Plasma organic acids in obese HIV-negative adults

Blood plasma from obese adults without HIV was analysed by targeted LC-MS/MS for small organic acids of glycolysis and the citric acid cycle. These people served as the HIV-negative comparison arm of a cross-sectional study of insulin resistance and branched-chain amino acid metabolism in people with HIV on antiretroviral therapy.

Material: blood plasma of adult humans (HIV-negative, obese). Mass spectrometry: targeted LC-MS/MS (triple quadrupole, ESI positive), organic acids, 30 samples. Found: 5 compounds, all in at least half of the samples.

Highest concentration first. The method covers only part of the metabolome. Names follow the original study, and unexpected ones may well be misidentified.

| rank | molecule |
| --- | --- |
| 1 | Lactic acid |
| 2 | Pyruvic acid |
| 3 | Citric acid |
| 4 | 2-Oxoglutaric acid |
| 5 | Malic acid |

Lactate far exceeds the other acids measured, as expected for circulating plasma, with pyruvate and citrate next. The lactate-to-pyruvate ratio of roughly twelve falls in the usual range for blood.